## Os05g0429400 Os05g0429400 protein in Oryza sativa

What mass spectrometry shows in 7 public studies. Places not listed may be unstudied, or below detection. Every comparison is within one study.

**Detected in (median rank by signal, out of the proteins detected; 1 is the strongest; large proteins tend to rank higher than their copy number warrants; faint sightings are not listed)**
  seedling — rank 59 of 4200 (1 study)
  shoot — rank 78 of 4300 (1 study)
  shoot (Oryza sativa with Rhizoctonia solani) — rank 79 of 4300 (1 study)
  leaf — rank 320 of 6800 (4 studies, 44 to 490)
  seed — rank 420 of 6000 (1 study)

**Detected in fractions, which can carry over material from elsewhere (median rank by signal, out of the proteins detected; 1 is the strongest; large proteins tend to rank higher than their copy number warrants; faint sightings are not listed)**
  shoot, extracellular vesicles — rank 6 of 3900 (1 study)
  etiolated seedling, plasma membrane — rank 4 of 1500 (1 study)
  leaf, plasma membrane — rank 5 of 2000 (1 study)
  shoot, extracellular vesicles (Oryza sativa with Rhizoctonia solani) — rank 8 of 3300 (1 study)
  leaf sheath, plasma membrane — rank 13 of 1900 (1 study)

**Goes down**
  Schizotetranychus oryzae infestation vs control — leaves of greenhouse-grown Oryza sativa cv. Nipponbare plants — 1.9x (n=3)

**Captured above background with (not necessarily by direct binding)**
  pull-down from GPX1-overexpressing line vs wild type — pull-downs from native extracts of 2-week-old rice seedlings — 5.9x (n=3)

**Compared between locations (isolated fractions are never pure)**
  seed vs leaf — Oryza sativa — 4.1x lower (n=3)